## STK25 (Serine/threonine kinase 25) in Chlorocebus sabaeus

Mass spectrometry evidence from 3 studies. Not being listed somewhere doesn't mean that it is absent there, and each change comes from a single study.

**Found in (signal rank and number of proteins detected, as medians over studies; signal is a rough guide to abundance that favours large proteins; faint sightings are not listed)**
• COS-7 cells	no. 2100 of 7900 (1 study)
• Vero E6 cells	no. 3300 of 5100 (2 studies, 2300 to 4300)
• Vero E6 cells (Chlorocebus sabaeus with Severe acute respiratory syndrome coronavirus 2)	no. 3400 of 5200 (2 studies, 2600 to 4200)